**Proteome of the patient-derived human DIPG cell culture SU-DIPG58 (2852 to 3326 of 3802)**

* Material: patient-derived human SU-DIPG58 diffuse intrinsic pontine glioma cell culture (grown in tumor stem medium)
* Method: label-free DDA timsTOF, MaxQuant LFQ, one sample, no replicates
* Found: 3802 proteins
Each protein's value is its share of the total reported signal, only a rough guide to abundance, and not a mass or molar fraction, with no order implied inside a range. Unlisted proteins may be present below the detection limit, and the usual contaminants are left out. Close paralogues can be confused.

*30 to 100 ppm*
gene_name	accession
AARSD1	Q9BTE6
ABCC4	O15439
ABR	Q12979
ACAA1	P09110
ACADL	P28330
AGAP3	Q96P47
ALG1	Q9BT22
ALG6	Q9Y672
ANKZF1	Q9H8Y5
AP3D1	O14617
AQR	O60306
ARAP1	Q96P48
ARIH1	Q9Y4X5
ATAD3B	Q5T9A4
ATP6V1H	Q9UI12
BRD2	P25440
BRD3	Q15059
C1orf198	Q9H425
CCDC51	Q96ER9
CFAP20	Q9Y6A4
CIAO1	O76071
CLASP2	O75122
CMTR1	Q8N1G2
CNOT10	Q9H9A5
COG2	Q14746
CTNNA2	P26232
CTSA	P10619
DBN1	Q16643
DCAF1	Q9Y4B6
DHRS13	Q6UX07
DHRS4	Q9BTZ2
DHRS7B	Q6IAN0
DNAJB2	P25686
DPP9	Q86TI2
DPYD	Q12882
DUS2	Q9NX74
ECE1	P42892
EIF2B3	Q9NR50
EMC8	O43402
EPS15	P42566
ERI1	Q8IV48
EXOSC8	Q96B26
FECH	P22830
FKBP15	Q5T1M5
GCLM	P48507
GEMIN5	Q8TEQ6
GGPS1	O95749
GGT7	Q9UJ14
GINS3	Q9BRX5
GLE1	Q53GS7
GNAI1	P63096
GNAI3	P08754
GOLGA4	Q13439
GPC6	Q9Y625
GPHN	Q9NQX3
GPT2	Q8TD30
GRB10	Q13322
GTF3C4	Q9UKN8
HAX1	O00165
HMG20A	Q9NP66
IPO8	O15397
ITGA2	P17301
ITGA4	P13612
LANCL2	Q9NS86
LCMT1	Q9UIC8
LGALSL	Q3ZCW2
LPGAT1	Q92604
LPP	Q93052
LSM14A	Q8ND56
LYPLA2	O95372
LZIC	Q8WZA0
MAN1A2	O60476
MARCHF5	Q9NX47
MARS2	Q96GW9
MATN2	O00339
MBLAC2	Q68D91
MED15	Q96RN5
METTL15	A6NJ78
METTL16	Q86W50
METTL3	Q86U44
MICAL1	Q8TDZ2
MIOS	Q9NXC5
MMTAG2	Q9BU76
MPV17	P39210
MRPL18	Q9H0U6
MRPS10	P82664
MSI1	O43347
MSRA	Q9UJ68
MTOR	P42345
MVK	Q03426
NCK1	P16333
NDUFAF1	Q9Y375
NEDD4L	Q96PU5
NHERF2	Q15599
NIPBL	Q6KC79
NME4	O00746
NOL10	Q9BSC4
NUDT1	P36639
NUFIP2	Q7Z417
OGA	O60502
OLFML2A	Q68BL7
PARL	Q9H300
PCDH7	O60245
PEG10	Q86TG7
PGAP1	Q75T13
PGGHG	Q32M88
PIK3C2A	O00443
PIP4K2B	P78356
PIP4K2C	Q8TBX8
PNPLA4	P41247
POLR2A	P24928
PPCS	Q9HAB8
PPIH	O43447
PPIL4	Q8WUA2
PPP4R2	Q9NY27
PSMD9	O00233
PUM2	Q8TB72
PYM1	Q9BRP8
QTRT2	Q9H974
RAB29	O14966
RABEPK	Q7Z6M1
RABGGTA	Q92696
RAD23A	P54725
RBM26	Q5T8P6
RBM33	Q96EV2
RRAGC	Q9HB90
SHPK	Q9UHJ6
SMAD3/SMAD2/SMAD9	P84022
SRR	Q9GZT4
STAG2	Q8N3U4
STAM	Q92783
STOM	P27105
STX16	O14662
STX18	Q9P2W9
TATDN3	Q17R31
TCEAL6	Q6IPX3
TFB2M	Q9H5Q4
TIMM29	Q9BSF4
TMEM165	Q9HC07
TPPP3	Q9BW30
TRAM1	Q15629
TRIP13	Q15645
TSG101	Q99816
TSPAN14	Q8NG11
TTC1	Q99614
TTC9C	Q8N5M4
UQCC1	Q9NVA1
USP13	Q92995
VPS13A	Q96RL7
VRK1	Q99986
WDR26	Q9H7D7
WRNIP1	Q96S55
XPO4	Q9C0E2
YTHDF3	Q7Z739
ZFR	Q96KR1
ZNF787	Q6DD87

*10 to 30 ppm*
symbol	protein_id
AAMDC	Q9H7C9
ABCC1	P33527
ABHD13	Q7L211
ABHD5	Q8WTS1
ABRAXAS2	Q15018
ADAM10	O14672
ADAM9	Q13443
ADAMTS1	Q9UHI8
ADGRE5	P48960
AKAP8L	Q9ULX6
ALDH1L1	O75891
ALG5	Q9Y673
ANKRD17	O75179
APPL2	Q8NEU8
ARFGAP2	Q8N6H7
ARID2	Q68CP9
ARL6IP6	Q8N6S5
ASCC3	Q8N3C0
ATF7	P17544
ATP6V0D1	P61421
ATP6V1D	Q9Y5K8
BCAM	P50895
BCKDHB	P21953
BRCC3	P46736
C2CD5	Q86YS7
CAMK2G	Q13555
CAPN5	O15484
CARD19	Q96LW7
CCNL1	Q9UK58
CCNT1	O60563
CDC27	P30260
CDC42EP3	Q9UKI2
CDKN2AIP	Q9NXV6
CEBPZ	Q03701
CLASP1	Q7Z460
CLPX	O76031
CNOT7	Q9UIV1
COG3	Q96JB2
COG7	P83436
COL18A1	P39060
COPS7A	Q9UBW8
COQ8B	Q96D53
COX15	Q7KZN9
CPD	O75976
CRABP2	P29373
CREBBP	Q92793
CRELD2	Q6UXH1
CSNK2A2	P19784
CTBS	Q01459
CTCF	P49711
CTSZ	Q9UBR2
CTU2	Q2VPK5
CUL2	Q13617
CWC15	Q9P013
CXADR	P78310
CYBC1	Q9BQA9
DAG1	Q14118
DCP1A	Q9NPI6
DCTPP1	Q9H773
DDX27	Q96GQ7
DHX57	Q6P158
DIMT1	Q9UNQ2
DNM1	Q05193
DOCK1	Q14185
DOCK6	Q96HP0
DPAGT1	Q9H3H5
DPH5	Q9H2P9
DPYSL5	Q9BPU6
EDEM3	Q9BZQ6
EEFSEC	P57772
EHD4	Q9H223
EP300	Q09472
EPHA3	P29320
EPN2	O95208
ERCC4	Q92889
ETFDH	Q16134
EXOC1	Q9NV70
EXOG	Q9Y2C4
FASTKD2	Q9NYY8
FBXL18	Q96ME1
FIBP	O43427
FNBP4	Q8N3X1
FOXK2	Q01167
FSTL1	Q12841
FTSJ3	Q8IY81
FUNDC2	Q9BWH2
FXR2	P51116
GALK2	Q01415
GALNT7	Q86SF2
GALT	P07902
GDAP1	Q8TB36
GGA1	Q9UJY5
GLB1L2	Q8IW92
GLCCI1	Q86VQ1
GNAQ	P50148
GNPTG	Q9UJJ9
GOLM1	Q8NBJ4
GPRC5B	Q9NZH0
GPSM1	Q86YR5
GTF3C2	Q8WUA4
HARS2	P49590
HCCS	P53701
HEATR1	Q9H583
HECTD1	Q9ULT8
HGH1	Q9BTY7
HIP1	O00291
HTATSF1	O43719
HYPK	Q9NX55
IBA57	Q5T440
ICAM1	P05362
IMPA1	P29218
INTS1	Q8N201
INTS4	Q96HW7
IPO11	Q9UI26
IRS2	Q9Y4H2
ITCH	Q96J02
ITGA10	O75578
ITGB4	P16144
ITM2C	Q9NQX7
KCTD12	Q96CX2
KIF1A	Q12756
KPNA1	P52294
KPNA4	O00629
LAMB2	P55268
LDB1	Q86U70
LDLR	P01130
LOXL2	Q9Y4K0
LRATD2	Q96KN1
LTN1	O94822
MAD2L1	Q13257
MAN2C1	Q9NTJ4
MANBA	O00462
MAP1S	Q66K74
MAP2K4	P45985
MAP4K4	O95819
MAPKAPK3	Q16644
MCUR1	Q96AQ8
MECP2	P51608
MECR	Q9BV79
MED23	Q9ULK4
METAP1D	Q6UB28
MGMT	P16455
MIA2	Q96PC5
MLLT11	Q13015
MMP14	P50281
MOB4	Q9Y3A3
MRI1	Q9BV20
MRPL14	Q6P1L8
MRPL17	Q9NRX2
MRPL33	O75394
MRPL43	Q8N983
MRPL55	Q7Z7F7
MTA3	Q9BTC8
MTHFS	P49914
MTR	Q99707
MVD	P53602
MYO6	Q9UM54
MYOF	Q9NZM1
NADSYN1	Q6IA69
NCAPG2	Q86XI2
NEK7	Q8TDX7
NFIC	P08651
NHSL1	Q5SYE7
NIFK	Q9BYG3
NMT2	O60551
NOL9	Q5SY16
NPTX2	P47972
NR2C2AP	Q86WQ0
NRCAM	Q92823
NRM	Q8IXM6
NRP2	O60462
NSUN5	Q96P11
NUDT2	P50583
ODR4	Q5SWX8
OGT	O15294
OSBPL11	Q9BXB4
OTUD6B	Q8N6M0
OTUD7B	Q6GQQ9
OXA1L	Q15070
OXR1	Q8N573
PALLD	Q8WX93
PALS2	Q9NZW5
PCID2	Q5JVF3
PCIF1	Q9H4Z3
PCOLCE	Q15113
PCYT2	Q99447
PFDN5	Q99471
PIH1D1	Q9NWS0
PIK3C3	Q8NEB9
PLAA	Q9Y263
PMM2	O15305
PNPLA6	Q8IY17
POLD2	P49005
POLD3	Q15054
POLR3B	Q9NW08
PRKAB1	Q9Y478
PRKCI	P41743
PRMT3	O60678
PRRC2B	Q5JSZ5
PRRX1	P54821
PSMG1	O95456
PSMG2	Q969U7
PTK2	Q05397
PTMS	P20962
PTPRS	Q13332
PYCR3	Q53H96
RABL3	Q5HYI8
RAI14	Q9P0K7
RANBP9	Q96S59
RAP2A	P10114
RAP2B	P61225
RAP2C	Q9Y3L5
RB1	P06400
RBBP9	O75884
RBM27	Q9P2N5
RBM28	Q9NW13
REEP6	Q96HR9
REPIN1	Q9BWE0
RETREG3	Q86VR2
RFX5	P48382
RIF1	Q5UIP0
RMDN3	Q96TC7
RNF114	Q9Y508
RPAP3	Q9H6T3
RPP25	Q9BUL9
RRAGA/RRAGB	Q7L523
RRAS	P10301
RTCA	O00442
RTL8C/RTL8B	A6ZKI3
S100A16	Q96FQ6
SAMHD1	Q9Y3Z3
SAR1B	Q9Y6B6
SCFD2	Q8WU76
SCYL1	Q96KG9
SCYL2	Q6P3W7
SELENOO	Q9BVL4
SELENOT	P62341
SENP1	Q9P0U3
SEPTIN5	Q99719
SEPTIN8	Q92599
SETD1A	O15047
SETD3	Q86TU7
SGPL1	O95470
SH3BP1	Q9Y3L3
SLC12A4	Q9UP95
SLC25A32	Q9H2D1
SLC4A1AP	Q9BWU0
SMAD4	Q13485
SMYD3	Q9H7B4
SNX8	Q9Y5X2
SPC25	Q9HBM1
SRPK2	P78362
SSU72	Q9NP77
STAMBP	O95630
STAU1	O95793
STK38L	Q9Y2H1
STX4	Q12846
STX5	Q13190
STX7	O15400
SYNE2	Q8WXH0
SYNJ2BP	P57105
TATDN1	Q6P1N9
TBC1D10B	Q4KMP7
TBC1D23	Q9NUY8
TBC1D4	O60343
TBK1	Q9UHD2
TDP1	Q9NUW8
TENM3	Q9P273
TEX264	Q9Y6I9
TGFB2	P61812
THG1L	Q9NWX6
THOC1	Q96FV9
TLK1/TLK2	Q9UKI8
TM9SF2	Q99805
TMA16	Q96EY4
TMA7	Q9Y2S6
TMEM106B	Q9NUM4
TMF1	P82094
TNRC6B	Q9UPQ9
TNS2	Q63HR2
TOX4	O94842
TP53BP1	Q12888
TP53RK	Q96S44
TPST1	O60507
TRIP12	Q14669
TRMT1L	Q7Z2T5
TRRAP	Q9Y4A5
TTC27	Q6P3X3
UBA5	Q9GZZ9
UBAP2	Q5T6F2
UBE2E2/UBE2E3	Q96LR5
UBE2Q1	Q7Z7E8
UBQLN1	Q9UMX0
UBTF	P17480
UBXN6	Q9BZV1
UGT8	Q16880
UNC45A	Q9H3U1
USP19	O94966
VAMP7	P51809
VARS2	Q5ST30
VEZF1	Q14119
VPS33B	Q9H267
VSNL1	P62760
WASL	O00401
WBP2	Q969T9
WDHD1	O75717
WDR12	Q9GZL7
WDR33	Q9C0J8
WIZ	O95785
WLS	Q5T9L3
XPC	Q01831
YIF1B	Q5BJH7
ZC3H4	Q9UPT8
ZC3HAV1L	Q96H79
ZFP36L2	P47974
ZNF207	O43670
ZNF24	P17028
ZNF316	A6NFI3
ZNF598	Q86UK7